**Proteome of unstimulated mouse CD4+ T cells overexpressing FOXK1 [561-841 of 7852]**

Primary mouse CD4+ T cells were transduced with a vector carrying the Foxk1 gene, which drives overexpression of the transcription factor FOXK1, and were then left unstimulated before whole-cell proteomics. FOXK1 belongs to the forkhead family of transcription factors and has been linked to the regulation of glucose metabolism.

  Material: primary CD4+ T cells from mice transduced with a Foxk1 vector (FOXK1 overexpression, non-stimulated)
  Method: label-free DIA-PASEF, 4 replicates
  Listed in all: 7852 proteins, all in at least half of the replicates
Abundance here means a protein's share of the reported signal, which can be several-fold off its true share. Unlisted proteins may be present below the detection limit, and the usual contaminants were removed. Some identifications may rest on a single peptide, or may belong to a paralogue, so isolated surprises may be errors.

| rank | symbol | accession | abundance (ppm) | seen in |
| --- | --- | --- | --- | --- |
| 561 | Myo1g | Q5SUA5 | 370 | 4/4 |
| 562 | Srm | Q64674 | 370 | 4/4 |
| 563 | Eif3k | Q9DBZ5 | 370 | 4/4 |
| 564 | Gars1 | Q9CZD3 | 370 | 4/4 |
| 565 | Park7 | Q99LX0 | 360 | 4/4 |
| 566 | Matr3 | Q8K310 | 360 | 4/4 |
| 567 | Rpl38 | Q9JJI8 | 360 | 4/4 |
| 568 | Psph | Q99LS3 | 360 | 4/4 |
| 569 | Eif3e | P60229 | 360 | 4/4 |
| 570 | Gzmb | P04187 | 360 | 4/4 |
| 571 | Nutf2 | P61971 | 360 | 4/4 |
| 572 | Psmb10 | O35955 | 360 | 4/4 |
| 573 | Supt16h | Q920B9 | 360 | 4/4 |
| 574 | Kpna2 | P52293 | 360 | 4/4 |
| 575 | Copb2 | O55029 | 360 | 4/4 |
| 576 | Sash3 | Q8K352 | 360 | 4/4 |
| 577 | Glud1 | P26443 | 360 | 4/4 |
| 578 | Anp32e | P97822 | 350 | 4/4 |
| 579 | Tap1 | P21958 | 350 | 4/4 |
| 580 | Rbm14 | Q8C2Q3 | 350 | 4/4 |
| 581 | Emb | P21995 | 350 | 4/4 |
| 582 | Lasp1 | Q61792 | 350 | 4/4 |
| 583 | Acot7 | Q91V12 | 350 | 4/4 |
| 584 | Psmd2 | Q8VDM4 | 350 | 4/4 |
| 585 | Lsm8 | Q6ZWM4 | 350 | 4/4 |
| 586 | Rpa1 | Q8VEE4 | 350 | 4/4 |
| 587 | Eprs1 | Q8CGC7 | 350 | 4/4 |
| 588 | Psmd11 | Q8BG32 | 350 | 4/4 |
| 589 | Ahsa1 | Q8BK64 | 350 | 4/4 |
| 590 | Uqcrc1 | Q9CZ13 | 350 | 4/4 |
| 591 | Sf3b1 | Q99NB9 | 350 | 4/4 |
| 592 | Tcf7 | A0A5K1VVQ7 | 350 | 4/4 |
| 593 | Sdha | Q8K2B3 | 340 | 4/4 |
| 594 | Arf6 | P62331 | 340 | 4/4 |
| 595 | Pak2 | Q8CIN4 | 340 | 4/4 |
| 596 | Rpa2 | Q62193 | 340 | 4/4 |
| 597 | Igtp | Q9DCE9 | 340 | 4/4 |
| 598 | Tmed10 | Q9D1D4 | 340 | 4/4 |
| 599 | Tap2 | P36371 | 340 | 4/4 |
| 600 | Dazap1 | Q9JII5 | 340 | 4/4 |
| 601 | Snrnp70 | Q62376 | 340 | 4/4 |
| 602 | Nucks1 | Q80XU3 | 340 | 4/4 |
| 603 | Psmd1 | Q3TXS7 | 340 | 4/4 |
| 604 | Dnttip2 | Q8R2M2 | 340 | 4/4 |
| 605 | Pstpip1 | A0A0R4J0P5 | 340 | 4/4 |
| 606 | Adrm1 | Q9JKV1 | 340 | 4/4 |
| 607 | Clta | B1AWE0 | 340 | 4/4 |
| 608 | Lrrc59 | Q922Q8 | 340 | 4/4 |
| 609 | Psmd13 | Q9WVJ2 | 330 | 4/4 |
| 610 | Psmc4 | P54775 | 330 | 4/4 |
| 611 | Evl | P70429 | 330 | 4/4 |
| 612 | Dhfr | P00375 | 330 | 4/4 |
| 613 | Septin11 | Q8C1B7 | 330 | 4/4 |
| 614 | Ipo5 | Q8BKC5 | 330 | 4/4 |
| 615 | Sae1 | Q9R1T2 | 330 | 4/4 |
| 616 | Psmd7 | P26516 | 330 | 4/4 |
| 617 | Psmc3 | O88685 | 330 | 4/4 |
| 618 | Rbm39 | Q8VH51 | 330 | 4/4 |
| 619 | Srsf5 | O35326 | 330 | 4/4 |
| 620 | Vasp | P70460 | 330 | 4/4 |
| 621 | Cad | B2RQC6 | 330 | 4/4 |
| 622 | Dnajc8 | Q6NZB0 | 330 | 4/4 |
| 623 | Prmt1 | Q9JIF0 | 330 | 4/4 |
| 624 | Skp1 | Q9WTX5 | 330 | 4/4 |
| 625 | U2af1 | Q9D883 | 330 | 4/4 |
| 626 | Pdia4 | P08003 | 330 | 4/4 |
| 627 | Pym1 | Q8CHP5 | 330 | 4/4 |
| 628 | Smarca5 | Q91ZW3 | 330 | 4/4 |
| 629 | Eif4h | Q9WUK2 | 330 | 4/4 |
| 630 | Pdcd4 | Q61823 | 330 | 4/4 |
| 631 | Itih2 | Q61703 | 330 | 4/4 |
| 632 | Eif3h | Q91WK2 | 330 | 4/4 |
| 633 | Sf3b2 | Q3UJB0 | 330 | 4/4 |
| 634 | Ube2m | P61082 | 330 | 4/4 |
| 635 | Mad2l1 | Q9Z1B5 | 320 | 4/4 |
| 636 | Eif3d | O70194 | 320 | 4/4 |
| 637 | Uqcrfs1 | Q9CR68 | 320 | 4/4 |
| 638 | Cyb5a | P56395 | 320 | 4/4 |
| 639 | Umps | P13439 | 320 | 4/4 |
| 640 | Hars1 | Q61035 | 320 | 4/4 |
| 641 | Atp5mj | P56379 | 320 | 4/4 |
| 642 | Sod2 | P09671 | 320 | 4/4 |
| 643 | Rab8a | P55258 | 320 | 4/4 |
| 644 | Dynll1 | P63168 | 320 | 4/4 |
| 645 | Rap1b | Q99JI6 | 320 | 4/4 |
| 646 | Akr1a1 | Q9JII6 | 320 | 4/4 |
| 647 | Aprt | P08030 | 320 | 4/4 |
| 648 | Hk1 | P17710 | 320 | 4/4 |
| 649 | Prdx5 | P99029 | 320 | 4/4 |
| 650 | Eftud2 | O08810 | 320 | 4/4 |
| 651 | Lsm6 | P62313 | 320 | 4/4 |
| 652 | Cd2 | P08920 | 310 | 4/4 |
| 653 | Eloc | P83940 | 310 | 4/4 |
| 654 | Dhx15 | O35286 | 310 | 4/4 |
| 655 | Pdk3 | Q922H2 | 310 | 4/4 |
| 656 | Smc4 | Q8CG47 | 310 | 4/4 |
| 657 | Cd47 | A0A2R8W6P0 | 310 | 4/4 |
| 658 | Impa1 | Q924B0 | 310 | 4/4 |
| 659 | Cd3e | P22646 | 310 | 4/4 |
| 660 | Tufm | Q8BFR5 | 310 | 4/4 |
| 661 | Bzw1 | Q9CQC6 | 310 | 4/4 |
| 662 | Ap1b1 | O35643 | 310 | 4/4 |
| 663 | Rnps1 | Q99M28 | 310 | 4/4 |
| 664 | Rplp1 | P47955 | 310 | 4/4 |
| 665 | Nap1l1 | P28656 | 300 | 4/4 |
| 666 | Cacybp | Q9CXW3 | 300 | 4/4 |
| 667 | Gsn | P13020 | 300 | 4/4 |
| 668 | Ppp3cc | P48455 | 300 | 4/4 |
| 669 | Nt5c | Q9JM14 | 300 | 4/4 |
| 670 | Raver1 | Q9CW46 | 300 | 4/4 |
| 671 | Tmed9 | Q99KF1 | 300 | 4/4 |
| 672 | Srrm1 | A2A8V9 | 300 | 4/4 |
| 673 | Ola1 | Q9CZ30 | 300 | 4/4 |
| 674 | Pafah1b1 | P63005 | 300 | 4/4 |
| 675 | Ckb | Q04447 | 300 | 4/4 |
| 676 | Iqgap1 | Q9JKF1 | 300 | 4/4 |
| 677 | Psmd8 | Q9CX56 | 300 | 4/4 |
| 678 | Coro1b | Q9WUM3 | 300 | 4/4 |
| 679 | Slc25a12 | Q8BH59 | 300 | 4/4 |
| 680 | U2af2 | P26369 | 300 | 4/4 |
| 681 | Tcea1 | P10711 | 300 | 4/4 |
| 682 | Lcp2 | Q60787 | 300 | 4/4 |
| 683 | Celf2 | Q9Z0H4 | 300 | 4/4 |
| 684 | Mta2 | Q9R190 | 300 | 4/4 |
| 685 | Cand1 | Q6ZQ38 | 300 | 4/4 |
| 686 | Il16 | O54824 | 300 | 4/4 |
| 687 | Hadhb | Q99JY0 | 300 | 4/4 |
| 688 | Itgal | P24063 | 300 | 4/4 |
| 689 | Otub1 | Q7TQI3 | 300 | 4/4 |
| 690 | Rars1 | Q9D0I9 | 300 | 4/4 |
| 691 | Acat1 | Q8QZT1 | 300 | 4/4 |
| 692 | Idh2 | P54071 | 300 | 4/4 |
| 693 | Me2 | Q99KE1 | 290 | 4/4 |
| 694 | Uba2 | Q9Z1F9 | 290 | 4/4 |
| 695 | Atpif1 | E9PV44 | 290 | 4/4 |
| 696 | Zap70 | P43404 | 290 | 4/4 |
| 697 | Psmc1 | P62192 | 290 | 4/4 |
| 698 | Scp2 | P32020 | 290 | 4/4 |
| 699 | Grb2 | Q60631 | 290 | 4/4 |
| 700 | Pole | Q9WVF7 | 290 | 4/4 |
| 701 | Psme3 | P61290 | 290 | 4/4 |
| 702 | Apoh | Q01339 | 290 | 4/4 |
| 703 | Hnrnpdl | D3YTQ3 | 290 | 4/4 |
| 704 | Psmd12 | Q9D8W5 | 290 | 4/4 |
| 705 | Sf3a3 | Q9D554 | 290 | 4/4 |
| 706 | Tsn | Q62348 | 290 | 4/4 |
| 707 | Nudt21 | Q9CQF3 | 290 | 4/4 |
| 708 | Ctsb | P10605 | 290 | 4/4 |
| 709 | Mthfd1l | Q3V3R1 | 290 | 4/4 |
| 710 | Pdha1 | P35486 | 290 | 4/4 |
| 711 | Adk | P55264 | 290 | 4/4 |
| 712 | Glrx3 | Q9CQM9 | 290 | 4/4 |
| 713 | Cmpk1 | Q9DBP5 | 280 | 4/4 |
| 714 | Pdcd6ip | Q9WU78 | 280 | 4/4 |
| 715 | Ssr4 | Q62186 | 280 | 4/4 |
| 716 | Rtcb | Q99LF4 | 280 | 4/4 |
| 717 | Dld | O08749 | 280 | 4/4 |
| 718 | Pcnp | Q6P8I4 | 280 | 4/4 |
| 719 | Fmnl1 | Q9JL26 | 280 | 4/4 |
| 720 | Sec61a1 | P61620 | 280 | 4/4 |
| 721 | Mat2a | Q3THS6 | 280 | 4/4 |
| 722 | Smc2 | Q8CG48 | 280 | 4/4 |
| 723 | Psmb6 | Q60692 | 280 | 4/4 |
| 724 | Csnk2b | P67871 | 280 | 4/4 |
| 725 | Etf1 | Q8BWY3 | 280 | 4/4 |
| 726 | Rab35 | Q6PHN9 | 280 | 4/4 |
| 727 | Immt | Q8CAQ8 | 280 | 4/4 |
| 728 | Stt3a | P46978 | 280 | 4/4 |
| 729 | Stat5a | P42230 | 280 | 4/4 |
| 730 | Tcof1 | O08784 | 280 | 4/4 |
| 731 | Abcf1 | Q6P542 | 280 | 4/4 |
| 732 | Psmc5 | P62196 | 280 | 4/4 |
| 733 | Gpx1 | P11352 | 280 | 4/4 |
| 734 | Slc7a5 | Q9Z127 | 270 | 4/4 |
| 735 | Avl9 | Q80U56 | 270 | 4/4 |
| 736 | Slc16a3 | P57787 | 270 | 4/4 |
| 737 | Ptbp3 | G3UXA6 | 270 | 4/4 |
| 738 | Bcap31 | Q61335 | 270 | 4/4 |
| 739 | Dnajc9 | Q91WN1 | 270 | 4/4 |
| 740 | Itgb5 | O70309 | 270 | 2/4 |
| 741 | Nhp2 | Q9CRB2 | 270 | 4/4 |
| 742 | Dkc1 | Q9ESX5 | 270 | 4/4 |
| 743 | Aldh9a1 | Q9JLJ2 | 270 | 4/4 |
| 744 | Prdx4 | O08807 | 270 | 4/4 |
| 745 | Cdv3 | Q4VAA2 | 270 | 4/4 |
| 746 | Acin1 | Q9JIX8 | 270 | 4/4 |
| 747 | Psmb7 | P70195 | 270 | 4/4 |
| 748 | Tatdn1 | Q6P8M1 | 270 | 4/4 |
| 749 | Bcat2 | O35855 | 270 | 4/4 |
| 750 | Pdcd10 | Q8VE70 | 270 | 4/4 |
| 751 | Snrpc | Q62241 | 270 | 4/4 |
| 752 | Naxe | Q8K4Z3 | 270 | 4/4 |
| 753 | Etfb | Q9DCW4 | 270 | 4/4 |
| 754 | Cd247 | P24161 | 270 | 4/4 |
| 755 | Hm13 | Q9D8V0 | 270 | 4/4 |
| 756 | Rab8b | P61028 | 270 | 4/4 |
| 757 | Mtco1 | P00397 | 270 | 4/4 |
| 758 | Mapk1 | P63085 | 270 | 4/4 |
| 759 | Pgm1 | Q9D0F9 | 270 | 4/4 |
| 760 | Psmd14 | O35593 | 260 | 4/4 |
| 761 | Cd3d | P04235 | 260 | 4/4 |
| 762 | Prps1 | Q9D7G0 | 260 | 4/4 |
| 763 | Cyrib | Q921M7 | 260 | 4/4 |
| 764 | Prpf8 | Q99PV0 | 260 | 4/4 |
| 765 | Lap3 | Q9CPY7 | 260 | 4/4 |
| 766 | Rpap2 | Q8VC34 | 260 | 4/4 |
| 767 | Fyn | P39688 | 260 | 4/4 |
| 768 | Dock2 | Q8C3J5 | 260 | 4/4 |
| 769 | Srrt | Q99MR6 | 260 | 4/4 |
| 770 | Pdhb | Q9D051 | 260 | 4/4 |
| 771 | Reep5 | G3X8R0 | 260 | 4/4 |
| 772 | A2m | Q6GQT1 | 260 | 4/4 |
| 773 | Npm3 | Q9CPP0 | 260 | 4/4 |
| 774 | Psmc6 | P62334 | 260 | 4/4 |
| 775 | Smarcc2 | Q3UID0 | 260 | 4/4 |
| 776 | Snrnp200 | Q6P4T2 | 260 | 4/4 |
| 777 | Srsf10 | Q9R0U0 | 260 | 4/4 |
| 778 | Suclg1 | Q9WUM5 | 260 | 4/4 |
| 779 | Eif3j1 | Q3UGC7 | 260 | 4/4 |
| 780 | Chd4 | Q6PDQ2 | 260 | 4/4 |
| 781 | Arpp19 | P56212 | 260 | 4/4 |
| 782 | Pdcd6 | P12815 | 260 | 4/4 |
| 783 | Pdap1 | Q3UHX2 | 260 | 4/4 |
| 784 | Sugt1 | Q9CX34 | 250 | 4/4 |
| 785 | Mcts1 | Q9DB27 | 250 | 4/4 |
| 786 | Arhgef1 | E9PUF7 | 250 | 4/4 |
| 787 | Sf3a1 | Q8K4Z5 | 250 | 4/4 |
| 788 | Sfxn1 | Q99JR1 | 250 | 4/4 |
| 789 | Cbfb | Q08024 | 250 | 4/4 |
| 790 | Plg | P20918 | 250 | 4/4 |
| 791 | Hnrnpul1 | Q8VDM6 | 250 | 4/4 |
| 792 | Ddb1 | Q3U1J4 | 250 | 4/4 |
| 793 | Rangap1 | P46061 | 250 | 4/4 |
| 794 | Sting1 | Q3TBT3 | 250 | 4/4 |
| 795 | Cd3g | P11942 | 250 | 4/4 |
| 796 | Tgm2 | P21981 | 250 | 4/4 |
| 797 | Cpsf6 | Q6NVF9 | 250 | 4/4 |
| 798 | Acadl | A0A0R4J083 | 250 | 4/4 |
| 799 | Pqbp1 | Q91VJ5 | 250 | 4/4 |
| 800 | Nucb1 | Q02819 | 250 | 4/4 |
| 801 | Top1 | Q04750 | 250 | 4/4 |
| 802 | Rfc2 | Q9WUK4 | 250 | 4/4 |
| 803 | Tyms | P07607 | 250 | 4/4 |
| 804 | Gart | Q64737 | 250 | 4/4 |
| 805 | Serpinb9 | O08797 | 250 | 4/4 |
| 806 | Sf3a2 | G3UVU2 | 250 | 4/4 |
| 807 | Iars1 | Q8BU30 | 250 | 4/4 |
| 808 | Nolc1 | E9Q5C9 | 250 | 4/4 |
| 809 | Sdhc | Q9CZB0 | 250 | 4/4 |
| 810 | Mars1 | E9QB02 | 250 | 4/4 |
| 811 | Eif4g1 | E9PVC5 | 250 | 4/4 |
| 812 | Ubtf | A2AWT7 | 250 | 4/4 |
| 813 | Aars1 | Q8BGQ7 | 250 | 4/4 |
| 814 | Rhog | P84096 | 250 | 4/4 |
| 815 | Bin2 | S4R270 | 250 | 4/4 |
| 816 | Impa2 | Q91UZ5 | 240 | 4/4 |
| 817 | Ilf3 | A0A1L1STE4 | 240 | 4/4 |
| 818 | Nop2 | E9QN31 | 240 | 4/4 |
| 819 | Farsb | Q9WUA2 | 240 | 4/4 |
| 820 | Was | P70315 | 240 | 4/4 |
| 821 | Mbnl1 | A0A0A6YVV8 | 240 | 4/4 |
| 822 | Snrpb2 | Q9CQI7 | 240 | 4/4 |
| 823 | Tecr | Q9CY27 | 240 | 4/4 |
| 824 | Sh3bp1 | P55194 | 240 | 4/4 |
| 825 | Csk | P41241 | 240 | 4/4 |
| 826 | Ap3b1 | Q9Z1T1 | 240 | 4/4 |
| 827 | Slc16a1 | P53986 | 240 | 4/4 |
| 828 | Cnn2 | Q08093 | 240 | 4/4 |
| 829 | Apobec3 | Q3U5C5 | 240 | 4/4 |
| 830 | Pfas | Q5SUR0 | 240 | 4/4 |
| 831 | Csnk2a1 | Q60737 | 240 | 4/4 |
| 832 | Cd44 | P15379 | 240 | 4/4 |
| 833 | Tmem14c | Q9CQN6 | 240 | 4/4 |
| 834 | Satb1 | Q60611 | 240 | 4/4 |
| 835 | Sh3kbp1 | Q8R550 | 240 | 4/4 |
| 836 | Baz1b | Q9Z277 | 240 | 4/4 |
| 837 | Numa1 | E9Q7G0 | 240 | 4/4 |
| 838 | Pdcd5 | P56812 | 240 | 4/4 |
| 839 | Usp5 | Q3U4W8 | 240 | 4/4 |
| 840 | Adsl | P54822 | 240 | 4/4 |
| 841 | Bin1 | A0A3Q4EBK4 | 240 | 4/4 |